LOC101749377 Heterogeneous nuclear ribonucleoprotein L, Gallus gallus [A0A8V0Y526]

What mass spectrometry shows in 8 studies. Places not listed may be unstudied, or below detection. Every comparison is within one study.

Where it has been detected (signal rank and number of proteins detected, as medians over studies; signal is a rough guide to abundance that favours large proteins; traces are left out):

• bursa of Fabricius (Gallus gallus with Reticuloendotheliosis virus) [rank 270 of 5600 (1 study)]
• midbrain [rank 340 of 5800 (1 study)]
• chondrogenic micromass culture [rank 420 of 5900 (1 study)]
• brain [rank 480 of 6300 (1 study)]
• DT40 cells [rank 520 of 4100 (1 study)]
• embryonic fibroblasts [rank 930 of 2300 (1 study)]
• liver [rank 1500 of 5300 (1 study)]

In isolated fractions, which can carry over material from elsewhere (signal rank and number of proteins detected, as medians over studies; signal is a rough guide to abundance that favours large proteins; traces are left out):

• DT40 cells, chromatin [rank 200 of 4200 (1 study)]

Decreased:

• day 15 vs day 1 of chondrogenic culture — chondrogenic micromass cultures from chicken embryonic limb bud chondroprogenitor cells — 1.7-fold (n=3)

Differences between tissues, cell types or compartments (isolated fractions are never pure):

• migrasomes (collagen) vs cell body — Gallus gallus embryo cells — 2.8-fold lower (n=3)
• migrasomes (trypsin) vs cell body — Gallus gallus embryo cells — 2.6-fold lower (n=2)